**Serum negative-mode metabolites in adult male mice on high-fat versus control diet, born to control-fed mothers**

Adult male C57BL/6 offspring of mothers fed a control diet were weaned onto either a high-fat or a control diet, and their serum was compared by untargeted reversed-phase LC-MS/MS in negative ion mode. This comparison isolates the effect of the animal's own diet, against which the maternal obesity model measures any programming by the mother's diet.

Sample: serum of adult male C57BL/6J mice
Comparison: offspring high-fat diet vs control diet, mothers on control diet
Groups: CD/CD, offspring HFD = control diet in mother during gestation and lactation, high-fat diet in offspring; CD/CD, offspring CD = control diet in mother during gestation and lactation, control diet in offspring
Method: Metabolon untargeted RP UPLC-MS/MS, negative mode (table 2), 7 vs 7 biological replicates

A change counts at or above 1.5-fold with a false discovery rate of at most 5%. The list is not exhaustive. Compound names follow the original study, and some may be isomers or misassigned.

Of 311 compounds tested, 17 were higher and 21 lower in “CD/CD, offspring HFD” than in “CD/CD, offspring CD”.

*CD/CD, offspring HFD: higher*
molecule,fold,same direction in
2-Hydroxyarachidic acid (tentative),3.9-fold,7/7
Nonadecanedioic acid,3.7-fold,7/7
Ethyl glucuronide,3.6-fold,6/6
FA 14:1,3.3-fold,7/7
2-Hydroxybehenic acid,2.7-fold,7/7
3-Hydroxyoctanoylglycine,2.6-fold,7/7
FA 17:1,2.4-fold,7/7
FA 22:5,2.2-fold,7/7
FA 20:2,2.2-fold,7/7
LPI 18:1,2-fold,7/7
MG 16:0,2-fold,7/7
FA 19:1,1.8-fold,7/7
16-Hydroxypalmitic acid,1.8-fold,7/7
FA 22:4,1.7-fold,7/7
FA 11:1,1.7-fold,7/7
FA 17:0,1.6-fold,7/7
4-Methylhexanoylglycine,1.6-fold,7/7

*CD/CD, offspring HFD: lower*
name,fold,same direction in
Azelaic acid,8.4-fold,6/6
alpha-CEHC glucuronide (tentative),6.3-fold,3/3
Catechol sulfate,6.2-fold,7/7
Octadecadienedioic acid (tentative),4.2-fold,4/4
3-Hydroxypyridine sulfate,3.9-fold,3/3
"2,8-Quinolinediol sulfate",3.7-fold,5/5
4-Ethylcatechol sulfate,3.7-fold,6/6
13-HODE or 9-HODE,3.1-fold,7/7
Suberic acid,3-fold,7/7
Undecanedioic acid,2.3-fold,7/7
"N2,N5-Diacetylornithine",2.3-fold,7/7
o-Cresol sulfate,2.2-fold,7/7
Indoleacetylglycine,2.2-fold,7/7
N-Palmitoleoyltaurine (tentative),2-fold,7/7
N-delta-Acetylornithine,2-fold,7/7
2-Hydroxyoctanoic acid,1.9-fold,7/7
3-Indoleglyoxylic acid,1.9-fold,7/7
N-Acetyltryptophan,1.9-fold,7/7
2-Aminophenol sulfate,1.9-fold,7/7
N-Acetylphenylalanine,1.8-fold,7/7
N6-Acetyllysine,1.5-fold,7/7

Several fatty acids and hydroxy fatty acids are higher on the high-fat diet, including FA 14:1, FA 17:1, FA 22:5 and 2-hydroxyarachidic acid. Many of the decreases are sulfated phenolic compounds, such as catechol, 4-ethylcatechol, o-cresol and 3-hydroxypyridine sulfates, which arise from microbial processing of plant components. They probably reflect the different composition of the two diets rather than host metabolism alone. Oxidized linoleate products and short dicarboxylic acids, such as azelaic, suberic acid and 13- or 9-HODE, are also lower, consistent with different fat sources in the feeds.